# PPIAL4D Peptidyl-prolyl cis-trans isomerase A-like 4D, Homo sapiens [F5H284]

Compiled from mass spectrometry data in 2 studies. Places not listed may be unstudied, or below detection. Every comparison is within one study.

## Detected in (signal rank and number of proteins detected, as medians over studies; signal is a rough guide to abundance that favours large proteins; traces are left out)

- SiHa cells — no. 580 of 1400 (1 study)
- C-33 A cells — no. 790 of 1400 (1 study)
- spleen — no. 1600 of 3200 (1 study)